# Human blood serum proteome from people with pancreatic cancer, people with pancreatitis and cancer-free controls (1 to 200 of 400)

Serum was drawn from people about to undergo surgery for a pancreatic mass, either pancreatic ductal adenocarcinoma or pancreatitis, and from cancer-free people matched for age and sex. Blood was collected in clot-activator gel tubes. The serum was digested whole, without depleting its most abundant proteins, and a small share of the peptides was set aside for global protein profiling before the rest went to glycopeptide enrichment. This page describes that global protein measurement, pooled across all three groups.

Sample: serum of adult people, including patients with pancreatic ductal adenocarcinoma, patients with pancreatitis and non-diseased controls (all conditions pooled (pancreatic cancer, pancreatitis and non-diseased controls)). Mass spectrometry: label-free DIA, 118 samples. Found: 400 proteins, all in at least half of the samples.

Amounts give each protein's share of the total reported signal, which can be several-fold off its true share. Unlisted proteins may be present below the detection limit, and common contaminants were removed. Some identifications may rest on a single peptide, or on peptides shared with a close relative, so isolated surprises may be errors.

• ALB (Albumin) [49%]
• P0DOX5 (Immunoglobulin gamma-1 heavy chain) [6%]
• HP (Haptoglobin) [4.4%]
• APOA1 (Apolipoprotein A-I) [3.7%]
• P0DOX7 (Immunoglobulin kappa light chain) [3.2%]
• IGKC (Immunoglobulin kappa constant) [2.9%]
• IGHG2 (Immunoglobulin heavy constant gamma 2) [2.8%]
• TF (Serotransferrin) [2.5%]
• SERPINA1 (Alpha-1-antitrypsin) [2.3%]
• IGLC3 (Immunoglobulin lambda constant 3) [1.7%]
• P0DOX2 (Immunoglobulin alpha-2 heavy chain) [1.4%]
• IGHA1 (Immunoglobulin heavy constant alpha 1) [1.3%]
• HPX (Hemopexin) [1.3%]
• A2M (Alpha-2-macroglobulin) [1.2%]
• APOA2 (Apolipoprotein A-II) [1%]
• ORM1 (Alpha-1-acid glycoprotein 1) [0.94%]
• P0DOX8 (Immunoglobulin lambda-1 light chain) [0.94%]
• ORM2 (Alpha-1-acid glycoprotein 2) [0.87%]
• P0DOX6 (Immunoglobulin mu heavy chain) [0.84%]
• C3 (Complement C3) [0.72%]
• APOC3 (Apolipoprotein C-III) [0.42%]
• VTN (Vitronectin) [0.36%]
• SERPINA3 (Alpha-1-antichymotrypsin) [0.31%]
• AHSG (Alpha-2-HS-glycoprotein) [0.3%]
• GC (Vitamin D-binding protein) [0.29%]
• IGHV3-33 (Immunoglobulin heavy variable 3-33) [0.28%]
• IGHM (Immunoglobulin heavy constant mu) [0.28%]
• CP (Ceruloplasmin) [0.28%]
• IGHG4 (Immunoglobulin heavy constant gamma 4) [0.24%]
• C4A (Complement C4-A) [0.22%]
• A1BG (Alpha-1B-glycoprotein) [0.21%]
• KNG1 (Kininogen-1) [0.19%]
• APOB (Apolipoprotein B-100) [0.19%]
• APOH (Beta-2-glycoprotein 1) [0.18%]
• IGHG3 (Immunoglobulin heavy constant gamma 3) [0.17%]
• IGKV3-11 (Immunoglobulin kappa variable 3-11) [0.17%]
• SERPING1 (Plasma protease C1 inhibitor) [0.16%]
• ITIH4 (Inter-alpha-trypsin inhibitor heavy chain H4) [0.16%]
• C4BPA (C4b-binding protein alpha chain) [0.15%]
• IGKV3-15 (Immunoglobulin kappa variable 3-15) [0.15%]
• IGKV3-20 (Immunoglobulin kappa variable 3-20) [0.14%]
• APOA4 (Apolipoprotein A-IV) [0.13%]
• CFB (Complement factor B) [0.13%]
• IGHV1-2 (Immunoglobulin heavy variable 1-2) [0.13%]
• ITIH2 (Inter-alpha-trypsin inhibitor heavy chain H2) [0.12%]
• IGHV3-73 (Immunoglobulin heavy variable 3-73) [0.12%]
• PLG (Plasminogen) [0.12%]
• IGHV3-9 (Immunoglobulin heavy variable 3-9) [0.11%]
• APOC1 (Apolipoprotein C-I) [0.11%]
• IGKV4-1 (Immunoglobulin kappa variable 4-1) [0.11%]
• SERPINC1 (Antithrombin-III) [0.1%]
• HRG (Histidine-rich glycoprotein) [0.1%]
• CFH (Complement factor H) [0.098%]
• CLU (Clusterin) [0.098%]
• IGHV1-69 (Immunoglobulin heavy variable 1-69) [0.096%]
• PPBP (Platelet basic protein) [0.094%]
• FN1 (Fibronectin) [0.09%]
• ITIH1 (Inter-alpha-trypsin inhibitor heavy chain H1) [0.09%]
• APOC2 (Apolipoprotein C-II) [0.089%]
• PON1 (Serum paraoxonase/arylesterase 1) [0.088%]
• APOE (Apolipoprotein E) [0.083%]
• IGKV2-28/IGKV2D-28 (Immunoglobulin kappa variable 2-28) [0.081%]
• IGKV2-29 (Immunoglobulin kappa variable 2-29) [0.08%]
• AZGP1 (Zinc-alpha-2-glycoprotein) [0.076%]
• HBG2 (Hemoglobin subunit gamma-2) [0.075%]
• GSN (Gelsolin) [0.074%]
• RBP4 (Retinol-binding protein 4) [0.074%]
• IGHV3-7 (Immunoglobulin heavy variable 3-7) [0.07%]
• AGT (Angiotensinogen) [0.067%]
• SAA4 (Serum amyloid A-4 protein) [0.067%]
• IGHV4-59 (Immunoglobulin heavy variable 4-59) [0.064%]
• C4B (Complement C4-B) [0.063%]
• SERPIND1 (Heparin cofactor 2) [0.063%]
• IGLV3-9 (Immunoglobulin lambda variable 3-9) [0.061%]
• AMBP (Protein AMBP) [0.061%]
• HBB (Hemoglobin subunit beta) [0.057%]
• AFM (Afamin) [0.054%]
• APOD (Apolipoprotein D) [0.053%]
• C1S (Complement C1s subcomponent) [0.05%]
• IGLV1-47 (Immunoglobulin lambda variable 1-47) [0.05%]
• C1QC (Complement C1q subcomponent subunit C) [0.048%]
• F2 (Prothrombin) [0.046%]
• IGLV8-61 (Immunoglobulin lambda variable 8-61) [0.046%, seen in 117 of 118]
• LRG1 (Leucine-rich alpha-2-glycoprotein) [0.045%]
• SERPINA6 (Corticosteroid-binding globulin) [0.043%]
• IGHV3-74 (Immunoglobulin heavy variable 3-74) [0.041%]
• C9 (Complement component C9) [0.041%]
• CFHR3 (Complement factor H-related protein 3) [0.041%]
• JCHAIN (Immunoglobulin J chain) [0.039%]
• IGHV6-1 (Immunoglobulin heavy variable 6-1) [0.038%]
• CD5L (CD5 antigen-like) [0.038%]
• C5 (Complement C5) [0.038%]
• IGKV2-30 (Immunoglobulin kappa variable 2-30) [0.037%]
• HBA1 (Hemoglobin subunit alpha) [0.037%]
• IGKV1-12/IGKV1D-12 (Immunoglobulin kappa variable 1-12) [0.035%]
• IGKV1-8 (Immunoglobulin kappa variable 1-8) [0.034%]
• IGKV1D-33/IGKV1-33 (Immunoglobulin kappa variable 1D-33) [0.034%]
• CFHR1 (Complement factor H-related protein 1) [0.032%]
• IGLV1-51 (Immunoglobulin lambda variable 1-51) [0.031%]
• IGKV3D-20 (Immunoglobulin kappa variable 3D-20) [0.031%]
• SERPINF2 (Alpha-2-antiplasmin) [0.03%]
• PRSS1 (Serine protease 1) [0.03%]
• LUM (Lumican) [0.029%]
• IGHV3-23 (Immunoglobulin heavy variable 3-23) [0.029%]
• APCS (Serum amyloid P-component) [0.027%]
• SERPINF1 (Pigment epithelium-derived factor) [0.027%]
• PROS1 (Vitamin K-dependent protein S) [0.026%]
• IGLV1-44 (Immunoglobulin lambda variable 1-44) [0.026%]
• IGLV3-12 (Immunoglobulin lambda variable 3-12) [0.026%, seen in 114 of 118]
• PGLYRP2 (N-acetylmuramoyl-L-alanine amidase) [0.025%]
• C1R (Complement C1r subcomponent) [0.024%]
• IGLV3-25 (Immunoglobulin lambda variable 3-25) [0.022%]
• C2 (Complement C2) [0.022%]
• C8G (Complement component C8 gamma chain) [0.022%]
• APOM (Apolipoprotein M) [0.022%]
• CPN2 (Carboxypeptidase N subunit 2) [0.021%]
• LPA (Apolipoprotein(a)) [0.021%]
• IGKV1-5 (Immunoglobulin kappa variable 1-5) [0.021%]
• TTR (Transthyretin) [0.02%]
• PF4V1 (Platelet factor 4 variant) [0.019%]
• C6 (Complement component C6) [0.019%]
• IGHV5-51 (Immunoglobulin heavy variable 5-51) [0.019%]
• IGLV7-43 (Immunoglobulin lambda variable 7-43) [0.019%]
• KLKB1 (Plasma kallikrein) [0.018%]
• GPX3 (Glutathione peroxidase 3) [0.018%]
• C7 (Complement component C7) [0.018%]
• IGHV3-49 (Immunoglobulin heavy variable 3-49) [0.018%]
• HPR (Haptoglobin-related protein) [0.018%]
• IGFALS (Insulin-like growth factor-binding protein complex acid labile subunit) [0.018%]
• C8B (Complement component C8 beta chain) [0.017%]
• C1QB (Complement C1q subcomponent subunit B) [0.017%]
• IGLV3-10 (Immunoglobulin lambda variable 3-10) [0.016%]
• IGKV1-17 (Immunoglobulin kappa variable 1-17) [0.015%]
• ERN1 (Serine/threonine-protein kinase/endoribonuclease IRE1) [0.015%]
• IGLV3-21 (Immunoglobulin lambda variable 3-21) [0.014%]
• CFI (Complement factor I) [0.014%]
• CLEC3B (Tetranectin) [0.014%]
• APOL1 (Apolipoprotein L1) [0.014%]
• IGHV2-70D (Immunoglobulin heavy variable 2-70D) [0.014%]
• IGKV3D-15 (Immunoglobulin kappa variable 3D-15) [0.013%]
• C1QA (Complement C1q subcomponent subunit A) [0.013%]
• IGHV3-43 (Immunoglobulin heavy variable 3-43) [0.013%]
• IGKV2-24 (Immunoglobulin kappa variable 2-24) [0.012%]
• IGHV3-72 (Immunoglobulin heavy variable 3-72) [0.012%]
• FBLN1 (Fibulin-1) [0.012%]
• IGLV2-14 (Immunoglobulin lambda variable 2-14) [0.011%, seen in 117 of 118]
• IGKV1-39/IGKV1D-39 (Immunoglobulin kappa variable 1-39) [0.011%]
• ITIH3 (Inter-alpha-trypsin inhibitor heavy chain H3) [0.011%]
• IGHV3-64D (Immunoglobulin heavy variable 3-64D) [0.011%]
• F10 (Coagulation factor X) [0.01%]
• IGHV3-15 (Immunoglobulin heavy variable 3-15) [0.01%]
• IGLV1-40 (Immunoglobulin lambda variable 1-40) [0.01%]
• C8A (Complement component C8 alpha chain) [0.01%]
• F12 (Coagulation factor XII) [0.01%]
• HABP2 (Factor VII-activating protease) [0.01%]
• C4BPB (C4b-binding protein beta chain) [0.0099%]
• SERPINA4 (Kallistatin) [0.0099%]
• F13B (Coagulation factor XIII B chain) [0.0094%]
• SELENOP (Selenoprotein P) [0.0093%]
• SERPINA7 (Thyroxine-binding globulin) [0.0093%]
• FCN3 (Ficolin-3) [0.0088%]
• P0DOX3 (Immunoglobulin delta heavy chain) [0.0087%]
• IGLV3-19 (Immunoglobulin lambda variable 3-19) [0.0086%]
• CFHR2 (Complement factor H-related protein 2) [0.0085%, seen in 117 of 118]
• IGLV2-8 (Immunoglobulin lambda variable 2-8) [0.0083%]
• FGA (Fibrinogen alpha chain) [0.008%]
• IGHV5-10-1 (Immunoglobulin heavy variable 5-10-1) [0.008%, seen in 112 of 118]
• THBS1 (Thrombospondin-1) [0.0079%]
• ATRN (Attractin) [0.0079%]
• SAA2 (Serum amyloid A-2 protein) [0.0074%]
• IGHV3-64 (Immunoglobulin heavy variable 3-64) [0.0071%]
• GPLD1 (Phosphatidylinositol-glycan-specific phospholipase D) [0.0071%]
• CPB2 (Carboxypeptidase B2) [0.0068%]
• APOF (Apolipoprotein F) [0.0068%]
• IGFBP3 (Insulin-like growth factor-binding protein 3) [0.0068%]
• PF4 (Platelet factor 4) [0.0067%, seen in 117 of 118]
• IGLV4-69 (Immunoglobulin lambda variable 4-69) [0.0059%]
• IGHV2-5 (Immunoglobulin heavy variable 2-5) [0.0058%]
• IGKV1-16 (Immunoglobulin kappa variable 1-16) [0.0058%]
• IGKV2-40/IGKV2D-40 (Immunoglobulin kappa variable 2-40) [0.0055%]
• CD14 (Monocyte differentiation antigen CD14) [0.005%]
• IGLV2-18 (Immunoglobulin lambda variable 2-18) [0.005%]
• IGHV2-26 (Immunoglobulin heavy variable 2-26) [0.0049%]
• CFP (Properdin) [0.0048%]
• VWF (von Willebrand factor) [0.0046%]
• ECM1 (Extracellular matrix protein 1) [0.0046%]
• IGLV9-49 (Immunoglobulin lambda variable 9-49) [0.0045%, seen in 116 of 118]
• CPN1 (Carboxypeptidase N catalytic chain) [0.0044%]
• FETUB (Fetuin-B) [0.0044%]
• IGHD (Immunoglobulin heavy constant delta) [0.0044%, seen in 113 of 118]
• IGKV1D-13/IGKV1-13 (Immunoglobulin kappa variable 1D-13) [0.0043%]
• PRG4 (Proteoglycan 4) [0.0043%]
• LBP (Lipopolysaccharide-binding protein) [0.0043%]
• LCAT (Phosphatidylcholine-sterol acyltransferase) [0.0043%]
• IGKV1-27 (Immunoglobulin kappa variable 1-27) [0.0042%]
• BCHE (Cholinesterase) [0.0042%]
• P0DOX4 (Immunoglobulin epsilon heavy chain) [0.0042%, seen in 115 of 118]
• BTD (Biotinidase) [0.0041%]
• IGHV4-4 (Immunoglobulin heavy variable 4-4) [0.0038%]
• IGF2 (Insulin-like growth factor 2) [0.0038%, seen in 117 of 118]

Values are each protein's share of the total measured protein signal, not absolute amounts. Albumin leads by a wide margin, followed by immunoglobulins, haptoglobin, apolipoprotein A-I, transferrin and alpha-1-antitrypsin, the usual make-up of serum that has not been depleted. Many of the leading proteins are made by the liver, and several, such as haptoglobin, the alpha-1-acid glycoproteins and alpha-1-antichymotrypsin, are acute-phase proteins whose levels rise with inflammation or cancer. Tissue-derived proteins such as periostin and filamin-A are found only at very low levels, and because no abundant proteins were removed, such scarce proteins are harder to detect.